## TCB1, Tricalbin-1, Saccharomyces cerevisiae

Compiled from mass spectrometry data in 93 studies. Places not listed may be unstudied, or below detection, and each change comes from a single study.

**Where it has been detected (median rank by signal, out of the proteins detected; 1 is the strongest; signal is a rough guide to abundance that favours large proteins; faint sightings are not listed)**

- cultured cells | rank 780 of 3200 (74 studies, middle half 610 to 1100)
- meiotic cells | rank 940 of 2600 (1 study)
- colonies | rank 940 of 2500 (1 study)

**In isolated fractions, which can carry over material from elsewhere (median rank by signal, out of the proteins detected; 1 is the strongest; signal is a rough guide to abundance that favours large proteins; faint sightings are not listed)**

- cultured cells, ER membranes, Elo3 immunoisolation | rank 4 of 2100 (1 study)
- cultured cells, ER membranes, Rtn1 immunoisolation | rank 5 of 1600 (1 study)
- cultured cells, carbonate-washed membranes | rank 35 of 2900 (1 study)
- cultured cells, vacuolar membrane | rank 56 of 2600 (1 study)
- cultured cells, crude membranes | rank 170 of 3500 (1 study)
- cultured cells, vacuoles | rank 120 of 1600 (4 studies, 40 to 300)
- cultured cells, nucleus | rank 250 of 3400 (1 study)
- cultured cells, ribosomes | rank 240 of 1900 (1 study)
- cultured cells, chromatin | rank 410 of 4300 (2 studies, 280 to 550)
- cultured cells, pellet fraction (high molecular weight complexes) | rank 190 of 830 (1 study)
- cultured cells, insoluble fraction | rank 400 of 3000 (2 studies, 340 to 460)
- cultured cells, 1,000 g pellet | rank 660 of 3900 (1 study)
- cultured cells, mitochondria | rank 580 of 3000 (3 studies, 260 to 1000)
- cultured cells, 3,000 g pellet | rank 690 of 3900 (1 study)
- cultured cells, 6,000 g pellet | rank 740 of 4000 (1 study)
- cultured cells, 12,000 g pellet | rank 730 of 3600 (1 study)

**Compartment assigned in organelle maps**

- endoplasmic reticulum | yeast cells

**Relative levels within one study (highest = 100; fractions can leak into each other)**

- fractions of cultured cells: ER membranes, Rtn1 immunoisolation 100, carbonate-washed membranes 15, crude membranes 6, whole 2
- fractions of cultured cells: 3,000 g pellet 100, 1,000 g pellet 96, 6,000 g pellet 74, 12,000 g pellet 60, down to 78,000 g pellet 1

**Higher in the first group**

- Saccharomyces cerevisiae chemostat cultures at dilution rate 0.2 per hour | nitrogen limitation (C/N 50) vs carbon limitation | 1.6x (n=2)

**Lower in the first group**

- Saccharomyces cerevisiae cells | 42 °C for 60 min vs 25 °C, Hsf1-depleted Msn2/4-deleted cells | 2.4x (n=3)
- clarified lysate of Saccharomyces cerevisiae BY4742 cells from log-phase culture | desiccated and rehydrated soluble fraction vs total lysate | 3.8x (n=3)

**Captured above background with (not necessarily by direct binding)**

- anti-ALFA pull-downs from Saccharomyces cerevisiae cells | ALFA-tagged Lcb1 pull-down vs untagged control pull-down | 2x (n=3)
- anti-ALFA pull-downs from Saccharomyces cerevisiae cells | ALFA-tagged Lcb1 lacking transmembrane helix 1 pull-down vs untagged control pull-down | 2.2x (n=3)
- anti-V5 pull-downs of V5-Pdr3 from W303 yeast cells vs anti-V5 pull-downs from W303 yeast cells (no V5 tag control) | V5-Pdr3 pull-down vs untagged control, both under import stress | 2.5x (n=2)
- streptavidin pull-downs of biotinylated proteins from isolated mitochondria of Saccharomyces cerevisiae | intermembrane space APEX vs no APEX, wild type | quantified only in WT IMS-APEX (n=4)

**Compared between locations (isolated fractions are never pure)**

- high-speed sedimentation fractions of cross-linked lysate of Saccharomyces cerevisiae cells expressing Myc-tagged Tpk3 | pellet vs supernatant fraction, unstressed | 5x higher (n=3)
- Saccharomyces cerevisiae cells expressing Elo3 bait grown in SCD complete medium | Elo3-isolated ER membranes vs whole cell lysate | 20x higher (n=3)
- Saccharomyces cerevisiae cells expressing Rtn1 bait grown in SCD complete medium | Rtn1-isolated ER membranes vs whole cell lysate | 22x higher (n=3)

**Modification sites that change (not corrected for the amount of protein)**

- S1135 phosphorylation (Q12466): W303 Saccharomyces cerevisiae cells synchronized in G1 with alpha factor and released | nocodazole mitotic arrest (90 min) vs early S-phase (30 min) after release from G1 | 1.8x lower (n=3)
- S1135 phosphorylation (Q12466): Saccharomyces cerevisiae wild-type cells grown in synthetic dextrose complete medium | nitrogen starvation vs exponential growth, wild type | 2.1x higher (n=6)
- S45 phosphorylation (Q12466): Saccharomyces cerevisiae cells grown in SD medium | 8 days of starvation vs exponential growth, both untreated | 240x higher (n=3)
- S45 phosphorylation (Q12466): Saccharomyces cerevisiae wild-type cells grown in synthetic dextrose complete medium | nitrogen starvation vs exponential growth, wild type | 1.9x higher (n=6)
- S59 phosphorylation (Q12466): Saccharomyces cerevisiae cells grown in SD medium | 8 days of starvation vs exponential growth, both untreated | quantified only in day 8 untreated (n=3)
- T1147 phosphorylation (Q12466): Saccharomyces cerevisiae cells grown in synthetic dextrose complete medium | rapamycin for 1 h vs untreated, in npr1 deletion cells | 2.2x higher (n=3)
- T1147 phosphorylation (Q12466): Saccharomyces cerevisiae cells grown in SD medium | 8 days of starvation vs exponential growth, both untreated | quantified only in day 8 untreated (n=3)